**Mus musculus Tsc2 (Tuberin)**

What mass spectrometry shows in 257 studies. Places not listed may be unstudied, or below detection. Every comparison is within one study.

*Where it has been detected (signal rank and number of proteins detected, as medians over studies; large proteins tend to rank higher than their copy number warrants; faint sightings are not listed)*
  thalamus; no. 1400 of 8800 (1 study)
  cortical astrocytes; no. 2000 of 6500 (1 study)
  cortical neurons (Mus musculus with West Nile virus); no. 1700 of 4800 (1 study)
  ML-1 cells; no. 2100 of 7000 (1 study)
  podocytes; no. 2300 of 7400 (1 study)
  NSC-34 cells; no. 2200 of 6300 (1 study)
  midbrain; no. 2000 of 5100 (1 study)
  striatum; no. 2100 of 5700 (7 studies, 1200 to 4100)
  prefrontal cortex; no. 2200 of 6200 (3 studies, 1700 to 2800)
  activated CD4+ T cells; no. 2000 of 4600 (2 studies, 1100 to 2900)
  cerebral cortex; no. 2400 of 6300 (11 studies, middle half 1800 to 3500)
  glomeruli; no. 3000 of 9700 (1 study)
  embryo head; no. 2600 of 7400 (1 study)
  brain; no. 2300 of 5800 (33 studies, middle half 1700 to 3100)
  N9 microglia; no. 2500 of 6300 (1 study)
  mini-oocytes; no. 2400 of 6000 (1 study)
  full-grown oocytes; no. 2100 of 4200 (1 study)
  heart; no. 2300 of 5000 (4 studies, 1700 to 3900)
  hypothalamus; no. 2600 of 6700 (4 studies, 1000 to 3000)
  spinal cord; no. 2400 of 5300 (2 studies, 1800 to 2900)
  skeletal muscle; no. 2500 of 5900 (2 studies, 1500 to 3500)
  B cells; no. 2700 of 6800 (2 studies, 2100 to 3300)
  induced regulatory T cells; no. 2100 of 3800 (1 study)
  cultured hippocampal neurons; no. 2200 of 4400 (1 study)
  MIN6 cells; no. 3200 of 8300 (1 study)
  posterior presomitic mesoderm; no. 3000 of 7400 (1 study)
  lens; no. 2000 of 3200 (1 study)
  oocytes; no. 2500 of 4800 (2 studies, 2300 to 2800)
  IMG microglial cells; no. 3200 of 7700 (2 studies, 1400 to 5000)
  neocortex; no. 2600 of 5100 (1 study)
  soleus muscle; no. 2600 of 4900 (2 studies, 1800 to 3300)
  cortical GFP-negative cells; no. 2100 of 3200 (1 study)
  anterior presomitic mesoderm; no. 3200 of 7500 (1 study)
  hippocampus; no. 2700 of 5300 (24 studies, middle half 2200 to 3200)
  somites; no. 3300 of 7500 (1 study)
  gastrocnemius muscle; no. 2500 of 4300 (2 studies, 1300 to 3700)
  mast cells; no. 3100 of 6600 (1 study)
  spermatogonia; no. 3000 of 5900 (2 studies, 2300 to 3700)
  NIH-3T3 cells; no. 3100 of 6200 (2 studies, 1500 to 4700)
  forebrain; no. 3400 of 7600 (1 study)
  naive CD4+ T cells; no. 2700 of 4500 (1 study)
  activated B cells; no. 3500 of 7800 (2 studies, 3100 to 4000)
  cortical neurons; no. 3000 of 5800 (6 studies, 1400 to 3400)
  retina; no. 3100 of 5900 (4 studies, 2500 to 4000)
  hippocampal neurons; no. 3500 of 7300 (2 studies, 3200 to 3900)
  colon epithelial cells; no. 3700 of 7700 (1 study)
  spermatocytes; no. 3500 of 7000 (1 study)
  corpus callosum; no. 3000 of 5100 (2 studies, 3000 to 3100)
  CD8+ T cells; no. 3700 of 7700 (3 studies, 2100 to 4000)
  adipose tissue; no. 3500 of 6500 (1 study)
  MH22a cells; no. 3500 of 6300 (1 study)
  intestinal crypts; no. 2800 of 4100 (1 study)
  nucleus pulposus; no. 2900 of 4300 (1 study)
  primary neurons; no. 4200 of 9200 (1 study)
  cerebellum; no. 3400 of 6000 (6 studies, 2300 to 4400)
  B16 cells; no. 3300 of 5600 (1 study)
  Paneth cells (Mus musculus with Salmonella enterica); no. 3000 of 4600 (1 study)
  cortex; no. 3700 of 6700 (1 study)
  nucleus accumbens; no. 3300 of 5400 (1 study)
  Paneth cells; no. 3000 of 4600 (1 study)
  CGR8 cells; no. 3500 of 6000 (1 study)
  embryonic stem cells; no. 3600 of 6200 (10 studies, middle half 3100 to 3800)
  pancreatic islets; no. 3900 of 7200 (4 studies, 3400 to 4000)
  Th17 cells; no. 3600 of 6000 (1 study)
  Th2 cells; no. 4000 of 7200 (1 study)
  dentate gyrus; no. 3200 of 4700 (1 study)
  lung tumor; no. 3500 of 5500 (1 study)
  liver sinusoidal endothelial cells; no. 3800 of 6500 (1 study)
  blood progenitor cells; no. 4300 of 8300 (1 study)
  heart left ventricle; no. 3400 of 5100 (1 study)
  liver; no. 3900 of 6500 (16 studies, middle half 2900 to 4400)
  iKras PDAC cells; no. 3400 of 5100 (1 study)
  CD4+ T cells; no. 4100 of 7100 (3 studies, 4000 to 5400)
  embryonic fibroblasts; no. 4000 of 6900 (10 studies, middle half 3500 to 4500)
  bone marrow-derived macrophages; no. 4100 of 7200 (2 studies)
  left atrium; no. 3600 of 5500 (1 study)
  AML cells; no. 3700 of 5600 (1 study)
  right ventricle; no. 3500 of 5100 (1 study)
  embryonic cerebral cortex; no. 3800 of 6200 (2 studies, 3600 to 4100)
  spinal cord neural stem cells; no. 3600 of 5400 (1 study)
  femur; no. 3900 of 6200 (1 study)
  BV-2 cells; no. 4200 of 7100 (2 studies, 3100 to 5300)
  B16-F10 cells; no. 4300 of 7400 (1 study)
  muscle stem cells; no. 4200 of 6900 (1 study)
  kidney; no. 4200 of 6800 (7 studies, 1700 to 5000)
  gonadal white adipocytes; no. 4500 of 7600 (1 study)
  right atrium; no. 3800 of 5500 (1 study)
  fibroblasts; no. 4600 of 7900 (1 study)
  lung; no. 4200 of 6600 (9 studies, middle half 3000 to 4400)
  spinal cord macrophages; no. 4800 of 8400 (1 study)
  kidney glomerulus; no. 4900 of 8800 (1 study)
  embryo; no. 4000 of 5700 (1 study)
  bone marrow; no. 4200 of 6200 (1 study)
  cytotoxic T cells; no. 4300 of 6600 (1 study)
  E0771 cells; no. 4100 of 6000 (1 study)
  MutuDC cells; no. 4300 of 6400 (1 study)
  cardiac outflow tract; no. 4200 of 6200 (1 study)
  sciatic nerve; no. 4500 of 7000 (3 studies, 4300 to 4500)
  spleen; no. 4400 of 6600 (5 studies, 1800 to 5500)
  stomach; no. 4600 of 7100 (1 study)
  kidney tubules; no. 4400 of 6600 (1 study)
  C2C12 cells; no. 4600 of 7200 (1 study)
  testis; no. 4800 of 7800 (4 studies, 860 to 5900)
  pluripotent stem cells; no. 4600 of 7000 (1 study)
  Hepa 1-6 cells; no. 4900 of 7800 (1 study)
  pancreas; no. 4700 of 7000 (3 studies, 1500 to 4700)
  dorsal root ganglion; no. 5300 of 8800 (2 studies, 5200 to 5400)
  visceral adipose tissue; no. 5400 of 8700 (1 study)
  subcutaneous adipose tissue; no. 5400 of 8700 (1 study)
  colon; no. 5600 of 8800 (3 studies, 2300 to 6000)
  brown adipose tissue; no. 5400 of 7900 (1 study)
  microglia; no. 5700 of 8500 (2 studies, 4800 to 6600)

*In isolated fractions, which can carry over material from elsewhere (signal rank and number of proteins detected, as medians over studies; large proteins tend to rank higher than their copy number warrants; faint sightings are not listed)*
  cerebral cortex, synaptoneurosomes; no. 1100 of 8600 (1 study)

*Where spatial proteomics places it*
  cytoplasm; liver

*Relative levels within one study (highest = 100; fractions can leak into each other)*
  brain 100, kidney 64, liver 53
  brain 100, kidney 57, liver 52
  dorsal spinal cord 100, sciatic nerve 65, dorsal root ganglion 44
  fractions of neural stem cells: cytosol 100, whole 79, nucleus 31

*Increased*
  mouse Ba/F3 pro-B cells expressing JAK2 V617F | Ybx1 shRNA knockdown vs non-targeting shRNA | 1.6x (n=4)
  liver of mice | HPRT1 DsiRNA lipid nanoparticles vs no lipid nanoparticles, LDLR knockout | 2.2x (n=3)
  cytoplasmic fraction of livers from 3-month-old C57BL/6 mice | hepatocyte-specific Atg7 knockout vs control | 2.4x
  cytoplasmic fraction of livers from 3-month-old C57BL/6 mice | hepatocyte Atg7 knockout with p62 T352A vs control | 2.9x
  neocortex lysate of CD-1 mice | E15.5 vs E14 | 1.8x (n=3)
  oocytes isolated from mouse ovaries | postnatal day 5 vs day 2 | 1.9x (n=6)
  pancreatic islets of female mice | beta-cell Vps41 knockout vs floxed control | 1.6x (n=3)
  sorted blood reticulocytes of mice | Ube2h conditional knockout (Vav1-Cre) vs wild type | 1.6x (n=3)
  sorted male germ cells from mouse testis | round spermatids vs late diplotene spermatocytes | 1.7x (n=3)

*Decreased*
  primary B cells from mouse lymph nodes, activated in culture | LPS + IL-4 stimulation vs naive | 1.9x (n=3)
  B cells purified from lymph nodes of adult C57BL/6 mice | anti-IgM (40 h) vs naive | 1.7x (n=3)
  B cells purified from lymph nodes of adult C57BL/6 mice | anti-IgM + anti-CD40 (40 h) vs naive | 2.1x (n=3)
  B cells purified from lymph nodes of adult C57BL/6 mice | anti-IgM + anti-CD40 + IL-4 (40 h) vs naive | 1.7x (n=3)
  EpCAM+ colonic epithelial cells sorted from distal colon of C57BL/6 mice | wild-type C. rodentium-attached cells (6 dpi) vs uninfected | 1.5x (n=3)
  EpCAM+ colonic epithelial cells sorted from distal colon of C57BL/6 mice | CRM12 C. rodentium-attached cells (6 dpi) vs uninfected | 1.6x (n=3)
  mouse embryonic fibroblasts and early iPSC colonies during reprogramming with Yamanaka factors | CYLD-deficient vs wild-type, day 3 of reprogramming | 1.8x (n=3)
  mouse embryonic fibroblasts and early iPSC colonies during reprogramming with Yamanaka factors | CYLD-deficient vs wild-type, day 4 of reprogramming | 1.9x (n=3)
  livers of adult female mice after 24 h fasting | hepatocyte Tsc1 knockout vs wild type | 1.8x (n=4)
  livers of adult female mice after 24 h fasting | hepatocyte Tsc1 knockout with RagA GTP vs wild type | 1.9x (n=4)
  cultured primary mouse mast cells | IgE, IL-4 and IL-33 vs untreated | 1.5x (n=4)
  sorted male germ cells from mouse testis | early diplotene vs late pachytene spermatocytes | 2.2x (n=3)

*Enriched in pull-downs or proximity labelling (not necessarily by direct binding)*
  streptavidin pull-downs of biotinylated proteins from brain of adult mice | Nex-TurboID vs wild type without TurboID | 2.6x (n=3)
  anti-GR ChIP pull-downs from mouse embryonic fibroblasts | anti-GR pull-down vs IgG pull-down, in wild-type cells | quantified only in wild-type GR (n=3)
  anti-KLF5 and control IgG immunoprecipitations from mouse E14 embryonic stem cells | KLF5 antibody pull-down vs IgG control | quantified only in ESC KLF5 (n=3)
  anti-KLF5 and control IgG immunoprecipitations from mouse trophoblast stem cells | KLF5 antibody pull-down vs IgG control | quantified only in TSC KLF5 (n=3)

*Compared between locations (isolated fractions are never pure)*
  Mus musculus | isolated brain endothelial cells vs full brain tissue | 18x lower (n=4)
  Mus musculus | dorsal spinal cord vs dorsal root ganglia | 2.3x higher (n=6)
  Mus musculus | kidney vs brain | 1.6x lower (n=2)
  Mus musculus | kidney vs brain | 1.8x lower (n=2)
  Mus musculus | liver vs brain | 1.9x lower (n=2)
  mouse neural stem cells | nucleus vs cytosol | 3.2x lower (n=4)

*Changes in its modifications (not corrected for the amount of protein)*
  S1132 phosphorylation (Q61037): mouse Ba/F3 cells expressing FLT3-ITD with the insertion in the juxtamembrane domain | quizartinib (24 h) vs untreated | 1.5x lower (n=4)
  S1132 phosphorylation (Q61037): ULK1/ULK2 double knockout mouse embryonic fibroblasts | HBSS starvation (1 h) vs fed DMEM, in ULK1-re-expressing cells | 1.9x lower (n=5)
  S1339 and/or S1340 and/or S1343 phosphorylation (Q61037): Erk1-knockout, Erk2-null mouse embryonic stem cells expressing analogue-sensitive Erk2 Q103A and inducible cRAF-ErT2 | 4OHT induction of cRAF-ErT2 (2 h) vs non-induced, both with DMSO | 2.2x higher (n=3)
  S1340 phosphorylation (Q61037): cultured hippocampal neurons from mouse embryos (DIV21) | high KCl (56 mM, 5 min) vs low KCl (5.6 mM, 5 min) | 1.6x higher (n=4)
  S1340 phosphorylation (Q61037): hippocampus of adult male C57BL/6N mice | pilocarpine-induced status epilepticus vs mock treatment, both 4 h after, diazepam given to both | 1.4x lower (n=4)
  S1365 phosphorylation (Q61037): mouse Ba/F3 pro-B cells expressing JAK2 | JAK2 V617F vs wild-type JAK2, both untreated | quantified only in V617F untreated (n=4)
  S1365 phosphorylation (Q61037): mouse embryonic stem cells grown in SILAC medium | etoposide (0.5 µM, 4 h) vs untreated | 2.1x higher (n=2)
  S1365 phosphorylation (Q61037): left ventricle tissue of adult mice | enalapril and metoprolol vs saline, in sham-operated mice | 2.5x lower (n=6)
  S1389 phosphorylation (Q61037): ULK1/ULK2 double knockout mouse embryonic fibroblasts | HBSS starvation (1 h) vs fed DMEM, in ULK1-re-expressing cells | 1.5x lower (n=5)
  S1412 phosphorylation (Q61037): mouse 3T3-L1 adipocytes differentiated in culture | dexamethasone vs untreated, both insulin-stimulated | 2.3x lower (n=4)
  S1412 phosphorylation (Q61037): mouse 3T3-L1 adipocytes differentiated in culture | dexamethasone vs untreated, both unstimulated | 2.6x lower (n=4)
  S1412 phosphorylation (Q61037): mouse embryonic stem cells (E14TG2a) differentiated towards epiblast-like cells | 72 h of epiblast-like cell induction vs untreated | quantified only in 0 min (n=4)
  S1421 phosphorylation (Q61037): cultured hippocampal neurons from mouse embryos (DIV21) | high KCl (56 mM, 5 min) vs low KCl (5.6 mM, 5 min) | 1.5x lower (n=4)
  S1455 phosphorylation (Q61037): 3T3-L1 adipocytes differentiated in culture from fibroblasts | BCNU and auranofin (2 h) vs untreated, both stimulated with insulin | 1.7x higher (n=4)
  S1455 phosphorylation (Q61037): cultured hippocampal neurons from mouse embryos (DIV21) | high KCl (56 mM, 5 min) vs low KCl (5.6 mM, 5 min) | 1.6x lower (n=4)
  S1806 phosphorylation (Q61037): mouse NMuMG mammary epithelial cells stably expressing the indicated construct | Fgfr2 lacking exon 18 fused to Bicc1 vs full-length Fgfr2 fused to Bicc1 | 1.8x higher (n=3)
  S671 phosphorylation (Q61037): mouse NMuMG mammary epithelial cells stably expressing the indicated construct | Fgfr2 lacking exon 18 overexpression vs GFP | quantified only in GFP control (n=4)
  S939 phosphorylation (Q61037): 3T3-L1 adipocytes differentiated in culture from fibroblasts | insulin stimulation vs no insulin, both untreated | 3.5x higher (n=4)
  S939 phosphorylation (Q61037): mouse 3T3-L1 adipocytes differentiated in culture | insulin (100 nM, 10 min) vs no insulin, in control cells | 4x higher (n=6)
  S939 phosphorylation (Q61037): mouse 3T3-L1 adipocytes differentiated in culture | insulin (100 nM, 10 min) vs no insulin, in dexamethasone-treated cells | quantified only in dex insulin (n=4)
  S939 phosphorylation (Q61037): mouse 3T3-L1 adipocytes differentiated in culture | chronic insulin vs untreated, both insulin-stimulated | 1.7x lower (n=4)
  S939 phosphorylation (Q61037): mouse 3T3-L1 adipocytes differentiated in culture | dexamethasone vs untreated, both insulin-stimulated | 1.9x lower (n=4)
  S939 phosphorylation (Q61037): mouse Ba/F3 pro-B cells expressing JAK2 | ruxolitinib and EPO vs EPO alone, wild-type JAK2 | 1.8x lower (n=4)
  S939 phosphorylation (Q61037): ULK1/ULK2 double knockout mouse embryonic fibroblasts | HBSS starvation (1 h) vs fed DMEM, in ULK1-re-expressing cells | 4.8x lower (n=5)
  S939 phosphorylation (Q61037): mouse NIH3T3 cell clones stably expressing human Erk1 | day 3 vs day 1 after plating, Erk1 R84H | 4.8x lower (n=3)
  S939 phosphorylation (Q61037): mouse NIH3T3 cell clones stably expressing human Erk1 | BVD-523 vs no inhibitor, wild-type Erk1, day 3 | 3.6x lower (n=3)
  S939 phosphorylation (Q61037): mouse NIH3T3 cell clones stably expressing human Erk1 | BVD-523 vs no inhibitor, Erk1 R84S, day 3 | 5.1x lower (n=3)
  S939 phosphorylation (Q61037): mouse NMuMG mammary epithelial cells stably expressing the indicated construct | Fgfr2 lacking exon 18 overexpression vs GFP | 1.6x higher (n=4)
  S981 phosphorylation (Q61037): 3T3-L1 adipocytes differentiated in culture from fibroblasts | insulin stimulation vs no insulin, both untreated | 4.7x higher (n=4)
  S981 phosphorylation (Q61037): mouse NIH3T3 cell clones stably expressing human Erk1 | day 3 vs day 1 after plating, Erk1 R84H | 8.3x lower (n=3)
  S981 phosphorylation (Q61037): mouse NIH3T3 cell clones stably expressing human Erk1 | day 3 vs day 1 after plating, Erk1 R84S | 2.6x lower (n=3)